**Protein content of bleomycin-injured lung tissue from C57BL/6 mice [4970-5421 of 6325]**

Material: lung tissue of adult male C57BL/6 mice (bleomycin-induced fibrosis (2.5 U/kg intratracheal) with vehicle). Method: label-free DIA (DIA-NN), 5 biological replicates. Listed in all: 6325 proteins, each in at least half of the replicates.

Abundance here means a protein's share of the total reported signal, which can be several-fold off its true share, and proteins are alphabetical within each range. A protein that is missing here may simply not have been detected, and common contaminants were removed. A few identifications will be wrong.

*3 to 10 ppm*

Aass
Abca8b
Abhd10
Abhd5
Abhd6
Abl2
Accs
Acp2
Adam15
Adamtsl4
Adhfe1
Afg1l
Ago4/Ago3/Ago1
Agr3
Ahr
Aida
Aif1l
Ajuba
Akap10
Akr1c19
Amacr
Amy1
Anapc5
Ankrd17
Ankrd28
Ankrd40
Ankrd42
Antkmt
Anxa9
Aox1
Apbb1
Arhgap24
Arhgap42
Arhgap44
Arhgap9
Arhgef11
Arhgef15
Armcx3
Arvcf
Aspa
Atp13a3
Atp5mf
Atp6v0d2
Atp6v1c2
Aven
Avl9
Bcas1
Bckdk
Bcs1l
Bhmt
Bin3
Bloc1s1
Bloc1s4
Bloc1s5
Bod1l
Brap
Brd2
Bri3bp
Bspry
Bst2
Btaf1
C6
Camk1d
Camsap2
Camsap3
Carnmt1
Cars2
Casp1
Ccdc181
Ccdc51
Ccdc90b
Cd40
Cdc123
Cdc42se2
Cdc73
Cdk11b
Cdk12
Cdk17
Cdk9
Cds1
Celf1
Cep41
Cers5
Ces1
Cfap52
Cggbp1
Chchd5
Chd5/Chd4
Chd8
Chtop
Clpx
COA4
Cog2
Cog5
Coro2b
Cpn1
Cpped1
Crbn
Csnk1e
Cstf2t
Ctbs
Cul7
Cwf19l1
Cyp2a5
Cyth2
Dab2ip
Dcaf1
Dcaf5
Ddrgk1
Ddx49
Ddx54
Dennd2b
Dennd4b
Dhcr24
Dhps
Dhrs13
Dhrs7b
Dhx16
Dhx57
Dido1
Dnph1
Dock5
Dok2
Dsp
Dtnb
Dync2h1
Dync2li1
Dynlt4
Ebna1bp2
Eef1akmt1
Eefsec
Egflam
Eif4e3
Eif4enif1
Elapor1
Elp5
Engase
Epn3
Erc2/Erc1
Erlec1
Ero1b
Errfi1
Extl3
F5
Fads1
Fam120c
Fam50a
Fam83h
Fbxw17
Fcgr1
Fes
Fgd3
Fhl2
Fkbp14
Fli1
Fstl1
Fzd1
Gbp5
Gcsh
Gga2
Gla
Glyr1
Gmip
Gnpat
Golph3l
Gramd4
Grap
Grb14
Gsr
Gys2
Habp4
Hars2
Heca
Herpud1
Hkdc1
Hspbap1
Ifi207
Ifi214/Pyhin1
Ifitm2
Igfbp4
Igha
Igkv9-120
Ikbke
Il4r
Insr
Ints10
IntS13
Ints4
Ints7
Ints8
Irak3
Isca2
Itga7
Itgb2l
Jph2
Jund
Kdr
Kiaa1671
Kifap3
Kifc1
Klf13
Kyat3
Lama3
Larp4
Lbp
Lcat
Lemd2
Lemd3
Leng8
Leo1
Lifr
Lrp2
Lrrc20
Ltbp1
Ly9
Maf1
Map1lc3b
Map2
Map4k2
Mapk8ip3
Masp1
Mcat
Med11
Meis2/Meis1
Mettl16
MGI:1914540
Micall1
Micall2
Mios
Misp
Mkln1
Mknk1
Mlf2
Mmp8
Morc3
Mpdu1
Mre11
Mrpl14
Mrpl22
Mrpl27
Mrpl3
Mrpl50
Mrpl53
Mrps11
Mrps21
Mrps27
Mrrf
Mt1
Mta3
Myo5c
Myoz2
Myzap
Nectin3
Nedd9
Nek6
Neo1
Nfx1
Nhsl3
Nipbl
Nop16
Nosip
Nova2
Ntpcr
Nudt10/Nudt11/Nudt4
Nudt16l1
Ogdhl
Pabir1
Padi4
Pak3/Pak2
Pard3b
Parl
Pcmtd2
Pde2a
Pde4a/Pde4d
Pdk1
Pelo
Pes1
Pex11b
Pfdn6
Pgcka1
Pggt1b
Phaf1
Phykpl
Pigu
Pik3cb
Pik3cd
Pirb
Pkp4
Plau
Plcb2
Plch1
Plekho1
Plin1
Plscr4
Plxnb1
Pnpla8
Pold2
Pold3
Ppfia2
Ppif
Ppil4
Ppip5k2
Ppp1r13b
Ppp1r3d
Ppp2r5b
Ppp4r3b
Pram1
Prickle2
Prkaa2
Prkab2
Prkch
Prmt9
Prrc2b
Ptdss1
Ptges
Ptpn21
Ptpre
Pum2
Pus1
Qrich1
Rab22a
Rab2b
Rab3il1
Rab44
Rabif
Rap1gap
Rarres2
Rasgrp2
Rasl12
Rbm27
Rbm33
Rbm45
Rcor1
Rdh10
Relb
Rfc3
Rfk
Rftn2
Rgs19
Rgs3
Rhbdf1
Ring1
Riox1
Riox2
Rit1
Rnaseh2a
Rnaseh2b
Rnf123
Rnf141
Rnf40
RO60
Rrp1
Rsrc2
Rusc1
Ryr2
Safb2
Samd4a
Sars2
Sbno1
Scaf1
Scaf8
Scyl3
Selenon
Serpina7
Sgpp1
Shank2
Shb
Sik3
Sike1
Sil1
Slc16a3
Slc1a4
Slc23a2
Slc2a1
Slc35b2
Slc37a2
Slc38a2
Slc7a8
Slx9
Smarcd1
Smg8
Smpd3
Smpx
Snip1
Sorcs2
Sp3
Spata18
Spryd7
Ss18
Ssbp1
Sspn
St3gal1
Stard3
Stard3nl
Stk38l
Stmn2
Stx17
Stxbp5
Surf6
Swi5
Taf4
Tdrd3
Thbs4
Them6
Thoc3
Thoc6
Tie1
Timm8a2/Timm8a1
Timp3
Tmc1
Tmed1
Tmem245
Tmem59
Tmem63b
Tmem87b
Tnfaip3
Tomm20
Tomm5
Trabd
Traf7
Trp53i11
Tsc1
Tsc22d4
Tspan13
Tubgcp3
Txnrd2
Ube2g1
Ubfd1
Ubl4a
Ubr5
Uqcrq
Usp46/Usp12
Utp18
Utp3
Uvrag
Vars2
Vav3
Vnn1
Vps13a
Vps51
Washc3
Wbp2
Wdfy2
Wdr45
Wls
Wtip
Yipf6
Zc3hc1
Zeb2
Zfyve26
Zmynd8
Zw10